## Protein composition of immunodepleted cerebrospinal fluid from healthy human adults (1 to 356 of 713)

Cerebrospinal fluid was collected from healthy adult volunteers who served as controls in an amyotrophic lateral sclerosis biomarker study. Before analysis, the fluid was concentrated and passed through an antibody cartridge that removes fourteen of the most abundant plasma-type proteins, such as albumin and immunoglobulins, so that less abundant proteins can be detected. Proteins were then digested and measured by label-free mass spectrometry.

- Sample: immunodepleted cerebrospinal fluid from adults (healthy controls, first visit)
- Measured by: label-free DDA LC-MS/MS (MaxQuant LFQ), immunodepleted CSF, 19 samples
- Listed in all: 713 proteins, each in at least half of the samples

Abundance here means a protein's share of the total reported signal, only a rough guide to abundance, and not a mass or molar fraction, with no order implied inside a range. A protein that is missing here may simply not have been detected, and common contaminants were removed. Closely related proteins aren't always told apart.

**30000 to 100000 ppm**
- AGT – Angiotensinogen
- APOE – Apolipoprotein E
- C4A – Complement C4-A
- CP – Ceruloplasmin
- HPX – Hemopexin
- PTGDS – Prostaglandin-H2 D-isomerase
- SERPINF1 – Pigment epithelium-derived factor

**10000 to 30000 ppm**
- A1BG – Alpha-1B-glycoprotein
- AZGP1 – Zinc-alpha-2-glycoprotein
- B4E1Z4 – C3/C5 convertase
- CLU – Clusterin
- CNDP1 – Beta-Ala-His dipeptidase
- CST3 – Cystatin-C
- ENPP2 – Ectonucleotide pyrophosphatase/phosphodiesterase family member 2
- FN1 – Fibronectin
- GC – Vitamin D-binding protein
- GSN – Gelsolin
- NRCAM – Neuronal cell adhesion molecule
- SERPINA3 – Alpha-1-antichymotrypsin
- SERPINC1 – Antithrombin-III
- SERPING1 – Plasma protease C1 inhibitor

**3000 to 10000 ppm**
- AFM – Afamin
- APLP1 – Amyloid-like protein 1
- APP – Amyloid-beta precursor protein
- B4GAT1 – Beta-1,4-glucuronyltransferase 1
- C1S – Complement C1s subcomponent
- C4B – Complement C4-B
- C7 – Complement component C7
- CD14 – Monocyte differentiation antigen CD14
- CFH – Complement factor H
- CHGB – Secretogranin-1
- CHI3L1 – Chitinase-3-like protein 1
- CHL1 – Neural cell adhesion molecule L1-like protein
- CLEC3B – Tetranectin
- CLSTN1 – Calsyntenin-1
- CNTN1 – Contactin-1
- CNTN2 – Contactin-2
- COL6A1 – Collagen alpha-1(VI) chain
- CPE – Carboxypeptidase E
- CRTAC1 – Cartilage acidic protein 1
- DKK3 – Dickkopf-related protein 3
- FBLN1 – Fibulin-1
- IGFBP7 – Insulin-like growth factor-binding protein 7
- ITIH4 – Inter-alpha-trypsin inhibitor heavy chain H4
- KLK6 – Kallikrein-6
- NCAM1 – Neural cell adhesion molecule 1
- NELL2 – Protein kinase C-binding protein NELL2
- PEBP1 – Phosphatidylethanolamine-binding protein 1
- PLG – Plasminogen
- PRNP – Major prion protein
- SCG3 – Secretogranin-3
- SERPIND1 – Heparin cofactor 2
- SPARCL1 – SPARC-like protein 1
- SPP1 – Osteopontin
- THY1 – Thy-1 antigen
- TTR – Transthyretin

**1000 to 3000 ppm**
- ALCAM – CD166 antigen
- ALDOC – Fructose-bisphosphate aldolase C
- AMBP – Protein AMBP
- APOA4 – Apolipoprotein A-IV
- APOD – Apolipoprotein D
- BCAN – Brevican core protein
- BTD – Biotinidase
- C1QC – Complement C1q subcomponent subunit C
- C1R – Complement subcomponent C1r
- C5 – Complement C5
- C9 – Complement component C9
- CACNA2D1 – Voltage-dependent calcium channel subunit alpha-2/delta-1
- CADM3 – Cell adhesion molecule 3
- CADM4 – Cell adhesion molecule 4
- CD44 – CD44 antigen
- CDH13 – Cadherin-13
- CDH2 – Cadherin-2
- CFD – Complement factor D
- CFI – Complement factor I
- CHGA – Chromogranin-A
- CTSD – Cathepsin D
- DAG1 – Dystroglycan 1
- ECM1 – Extracellular matrix protein 1
- EPHA4 – Receptor protein-tyrosine kinase
- F2 – Prothrombin
- FAM3C – Protein FAM3C
- FAT2 – Protocadherin Fat 2
- FCGBP – IgGFc-binding protein
- GOT1 – Aspartate aminotransferase, cytoplasmic
- HRG – Histidine-rich glycoprotein
- HSPG2 – Basement membrane-specific heparan sulfate proteoglycan core protein
- ITIH1 – Inter-alpha-trypsin inhibitor heavy chain H1
- ITIH2 – Inter-alpha-trypsin inhibitor heavy chain H2
- KNG1 – Kininogen-1
- LAMP2 – Lysosome-associated membrane glycoprotein 2
- LRRC4B – Leucine-rich repeat-containing protein 4B
- LUM – Lumican
- MCAM – Cell surface glycoprotein MUC18
- MEGF8 – Multiple epidermal growth factor-like domains protein 8
- NCAM2 – Neural cell adhesion molecule 2
- NCAN – Neurocan core protein
- NEGR1 – Neuronal growth regulator 1
- NEO1 – Neogenin
- NFASC – Neurofascin
- NPTX1 – Neuronal pentraxin-1
- NPTXR – Neuronal pentraxin receptor
- NRXN1 – Neurexin-1
- NRXN2 – Neurexin 2, isoform CRA_a
- NRXN3 – Neurexin-3-beta
- NTM – Neurotrimin
- OGN – Mimecan
- OMG – Oligodendrocyte-myelin glycoprotein
- PAM – Peptidyl-glycine alpha-amidating monooxygenase
- PCOLCE – Procollagen C-endopeptidase enhancer 1
- PEBP4 – Phosphatidylethanolamine-binding protein 4
- PGLYRP2 – N-acetylmuramoyl-L-alanine amidase
- PKM – Pyruvate kinase PKM
- PLTP – Phospholipid transfer protein
- PROS1 – Vitamin K-dependent protein S
- PTPRZ1 – Protein-tyrosine-phosphatase
- RELN – Reelin
- SEMA7A – Semaphorin-7A
- SERPINA4 – Kallistatin
- SERPINA7 – Thyroxine-binding globulin
- SERPINF2 – Alpha-2-antiplasmin
- SERPINI1 – Neuroserpin
- SIRPA – Tyrosine-protein phosphatase non-receptor type substrate 1
- SOD1 – Superoxide dismutase [Cu-Zn]
- SOD3 – Extracellular superoxide dismutase [Cu-Zn]
- SPARC – SPARC
- THAP6 – THAP domain-containing protein 6
- VTN – Vitronectin

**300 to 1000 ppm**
- A0A590UJB1 – Contactin-associated protein-like 4
- ACTG1 – Actin, cytoplasmic 2
- AGRN – Agrin
- ALDOA – Fructose-bisphosphate aldolase A
- APLP2 – Amyloid beta precursor like protein 2
- APOB – Apolipoprotein B-100
- ART3 – Ecto-ADP-ribosyltransferase 3
- ATRN – Attractin
- AXL – Tyrosine-protein kinase receptor UFO
- C16orf89 – UPF0764 protein C16orf89
- C1QB – Complement C1q subcomponent subunit B
- C3 – Complement C3
- C6 – Complement component C6
- C8B – Complement component 8 subunit beta
- C8G – Complement component C8 gamma chain
- CADM1 – Cell adhesion molecule 1
- CALR – Calreticulin
- CANT1 – Soluble calcium-activated nucleotidase 1
- CNTFR – Ciliary neurotrophic factor receptor subunit alpha
- CNTN4 – Contactin-4
- CNTNAP2 – Contactin-associated protein-like 2
- COL18A1 – Collagen alpha-1(XVIII) chain
- COL1A1 – Collagen alpha-1(I) chain
- COL6A3 – Collagen alpha-3(VI) chain
- CPB2 – Carboxypeptidase B2
- CPQ – Carboxypeptidase Q
- CSF1R – Macrophage colony-stimulating factor 1 receptor
- CTBS – Di-N-acetylchitobiase
- CTSZ – Cathepsin Z
- DPP7 – Dipeptidyl peptidase 2
- EFEMP1 – EGF-containing fibulin-like extracellular matrix protein 1
- ENDOD1 – Endonuclease domain-containing 1 protein
- ENO2 – Gamma-enolase
- EPDR1 – Mammalian ependymin-related protein 1
- EXTL2 – Exostosin-like 2
- F12 – Coagulation factor XII
- F5 – Coagulation factor V
- FGFR1 – Fibroblast growth factor receptor
- FSTL4 – Follistatin-related protein 4
- FUCA2 – Plasma alpha-L-fucosidase
- GDA – Guanine deaminase
- GGH – Gamma-glutamyl hydrolase
- GLDN – Gliomedin
- GM2A – Ganglioside GM2 activator
- GPX3 – Glutathione peroxidase
- GRIA4 – Glutamate receptor
- HEXA – Beta-hexosaminidase subunit alpha
- HEXB – Beta-hexosaminidase subunit beta
- HSPA5 – Endoplasmic reticulum chaperone BiP
- IDS – Iduronate 2-sulfatase
- IGFALS – Insulin-like growth factor-binding protein complex acid labile subunit
- IGFBP6 – Insulin-like growth factor-binding protein 6
- IGSF8 – Immunoglobulin superfamily member 8
- IL6ST – Interleukin-6 receptor subunit beta
- ISLR – Immunoglobulin superfamily containing leucine-rich repeat protein
- ITIH5 – Inter-alpha-trypsin inhibitor heavy chain H5
- L1CAM – Neural cell adhesion molecule L1
- LAMA2 – Laminin subunit alpha-2
- LCAT – Phosphatidylcholine-sterol acyltransferase
- LDHB – L-lactate dehydrogenase B chain
- LGALS3BP – Galectin-3-binding protein
- LINGO1 – Leucine-rich repeat and immunoglobulin-like domain-containing nogo receptor-interacting protein 1
- LMAN2 – Vesicular integral-membrane protein VIP36
- LRP1 – Prolow-density lipoprotein receptor-related protein 1
- LSAMP – Limbic system-associated membrane protein
- LYZ – Lysozyme C
- MAN2A2 – Alpha-mannosidase 2x
- MDH1 – Malate dehydrogenase, cytoplasmic
- MMP2 – 72 kDa type IV collagenase
- NID1 – Nidogen-1
- NID2 – Nidogen-2
- NPC2 – NPC intracellular cholesterol transporter 2
- NRP1 – Neuropilin
- OMD – Osteomodulin
- OPCML – Opioid-binding protein/cell adhesion molecule
- PGK1 – Phosphoglycerate kinase 1
- PI16 – Peptidase inhibitor 16
- PLD3 – 5'-3' exonuclease PLD3
- PLXDC2 – Plexin domain-containing protein 2
- POMGNT1 – Protein O-linked-mannose beta-1,2-N-acetylglucosaminyltransferase 1
- PPIB – Peptidyl-prolyl cis-trans isomerase B
- PRCP – Lysosomal Pro-X carboxypeptidase
- PSAP – Prosaposin
- PTPRD – Receptor-type tyrosine-protein phosphatase delta
- PTPRF – Receptor-type tyrosine-protein phosphatase F
- PTPRG – Receptor-type tyrosine-protein phosphatase gamma
- PTPRS – Receptor-type tyrosine-protein phosphatase S
- QSOX1 – Sulfhydryl oxidase 1
- RBP4 – Retinol-binding protein
- RNASET2 – Ribonuclease T2
- ROBO1 – Roundabout homolog 1
- RTN4R – Reticulon-4 receptor
- RTN4RL2 – Reticulon-4 receptor-like 2
- SELENBP1 – Methanethiol oxidase
- SELENOP – Selenoprotein P
- SERPINA5 – Plasma serine protease inhibitor
- SERPINA6 – Corticosteroid-binding globulin
- SERPINB6 – Serpin B6
- SEZ6 – Seizure protein 6 homolog
- SEZ6L – SEZ6L protein
- SEZ6L2 – Seizure 6-like protein 2
- SIAE – Sialate O-acetylesterase
- SOD2 – Superoxide dismutase [Mn], mitochondrial
- TGFBI – Transforming growth factor-beta-induced protein ig-h3
- TIMP1 – Metalloproteinase inhibitor 1
- TIMP2 – Metalloproteinase inhibitor 2
- TMEM132A – Transmembrane protein 132A
- TNR – Tenascin-R
- TNXB – Tenascin-X
- TPI1 – Triosephosphate isomerase
- TPP1 – Tripeptidyl-peptidase 1
- UBC – Polyubiquitin-C
- VASN – Vasorin
- VCAN – Versican core protein
- VSTM2A – V-set and transmembrane domain-containing protein 2A

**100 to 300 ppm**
- ACTA1 – Actin, alpha skeletal muscle
- ADA2 – Adenosine deaminase
- ADAM22 – Disintegrin and metalloproteinase domain-containing protein 22
- ADGRL1 – Adhesion G protein-coupled receptor L1
- ADGRL3 – Adhesion G protein-coupled receptor L3
- ANXA2 – Annexin A2
- AP2B1 – AP complex subunit beta
- APCS – Serum amyloid P-component
- APOH – Beta-2-glycoprotein 1
- ASAH1 – Acid ceramidase
- B2M – Beta-2-microglobulin
- BCHE – Cholinesterase
- BPNT2 – Golgi-resident adenosine 3',5'-bisphosphate 3'-phosphatase
- C1QA – Complement C1q subcomponent subunit A
- C1QTNF5 – Complement C1q tumor necrosis factor-related protein 5
- C2 – Complement C2
- C4BPA – C4b-binding protein alpha chain
- CA4 – Carbonic anhydrase 4
- CACHD1 – VWFA and cache domain-containing protein 1
- CADM2 – Cell adhesion molecule 2
- CAMK2A – Calcium/calmodulin-dependent protein kinase
- CBLN1 – Cerebellin-1
- CBLN3 – Cerebellin-3
- CBLN4 – Cerebellin-4
- CD109 – CD109 antigen
- CDH15 – Cadherin-15
- CDH6 – Cadherin-6
- CHI3L2 – Chitinase-3-like protein 2
- CLN5 – Bis(monoacylglycero)phosphate synthase CLN5
- CLSTN3 – Calsyntenin-3
- CNTN3 – Contactin-3
- CNTN6 – Contactin-6
- COL1A2 – Collagen alpha-2(I) chain
- COL3A1 – Collagen alpha-1(III) chain
- COLEC12 – Collectin-12
- CPN2 – Carboxypeptidase N subunit 2
- CPVL – Probable serine carboxypeptidase CPVL
- CSPG4 – Chondroitin sulfate proteoglycan 4
- CTSB – Cathepsin B
- CTSC – Dipeptidyl peptidase 1
- CTSH – Pro-cathepsin H
- CTSL – Procathepsin L
- DCC – Netrin receptor DCC
- DCN – Decorin
- DPP6 – Dipeptidyl aminopeptidase-like protein 6
- EFNB2 – Ephrin-B2
- ENO1 – Alpha-enolase
- ENPP5 – Ectonucleotide pyrophosphatase/phosphodiesterase family member 5
- ERAP1 – Endoplasmic reticulum aminopeptidase 1
- F10 – Coagulation factor X
- FCGR3A – Low affinity immunoglobulin gamma Fc region receptor III-A
- FGFR2 – Fibroblast growth factor receptor 2
- FMOD – Fibromodulin
- FSTL1 – Follistatin-related protein 1
- FUCA1 – Tissue alpha-L-fucosidase
- GALNT2 – Polypeptide N-acetylgalactosaminyltransferase 2
- GANAB – Neutral alpha-glucosidase AB
- GAPDH – Glyceraldehyde-3-phosphate dehydrogenase
- GDI1 – Rab GDP dissociation inhibitor alpha
- GNPTG – N-acetylglucosamine-1-phosphotransferase subunit gamma
- GNS – N-acetylglucosamine-6-sulfatase
- GOT2 – Aspartate aminotransferase, mitochondrial
- GPC1 – Glypican-1
- GSTP1 – Glutathione S-transferase P
- HSP90B1 – Endoplasmin
- HYOU1 – Hypoxia up-regulated protein 1
- ICAM5 – Intercellular adhesion molecule 5
- ITIH3 – Inter-alpha-trypsin inhibitor heavy chain H3
- LAMB1 – Laminin subunit beta-1
- LAMB2 – Laminin subunit beta-2
- LAMC1 – Laminin subunit gamma-1
- LAMP1 – Lysosome-associated membrane glycoprotein 1
- LDHA – L-lactate dehydrogenase A chain
- LYVE1 – Lymphatic vessel endothelial hyaluronic acid receptor 1
- MAN1A1 – Mannosyl-oligosaccharide 1,2-alpha-mannosidase IA
- MANBA – Beta-mannosidase
- MASP1 – Mannan-binding lectin serine protease 1
- MLEC – Malectin
- MRC1 – Macrophage mannose receptor 1
- NAGLU – Alpha-N-acetylglucosaminidase
- NECTIN1 – Nectin-1
- NLGN2 – Neuroligin-2
- NPEPPS – Aminopeptidase
- NPTX2 – Neuronal pentraxin-2
- NTNG1 – Netrin-G1
- NUCB1 – Nucleobindin-1
- PCDH1 – Protocadherin-1
- PCDH9 – Protocadherin-9
- PCDHAC2 – Protocadherin alpha-C2
- PLXNB2 – Plexin-B2
- PON1 – Serum paraoxonase/arylesterase 1
- PPIA – Peptidyl-prolyl cis-trans isomerase A
- PRDX1 – Peroxiredoxin-1
- PRELP – Prolargin
- PRKCSH – Glucosidase 2 subunit beta
- PSAT1 – Phosphoserine aminotransferase
- QDPR – Dihydropteridine reductase
- RARRES2 – Retinoic acid receptor responder protein 2
- RGMB – Repulsive guidance molecule B
- SEMA3G – Semaphorin-3G
- SEMA4B – Semaphorin-4B
- SGCE – Epsilon-sarcoglycan
- SLC3A2 – 4F2 cell-surface antigen heavy chain
- SLITRK1 – SLIT and NTRK-like protein 1
- SPOCK1 – Testican-1
- SPON1 – Spondin-1
- SYCP1 – Synaptonemal complex protein 1
- TCN2 – Transcobalamin-2
- TGFBR3 – Transforming growth factor beta receptor type 3
- TXN – Thioredoxin
- VCAM1 – Vascular cell adhesion protein 1
- VSTM2B – V-set and transmembrane domain-containing protein 2B
- WFIKKN2 – WAP, Kazal, immunoglobulin, Kunitz and NTR domain-containing protein 2

The most abundant remaining proteins mix plasma-derived carriers and protease inhibitors (angiotensinogen, hemopexin, ceruloplasmin, antithrombin) with proteins made within the central nervous system, such as prostaglandin D synthase, cystatin C, apolipoprotein E and neural adhesion molecules like NRCAM and contactin-1. Because the abundant plasma proteins were removed on purpose, their ranks here do not reflect their natural levels in spinal fluid.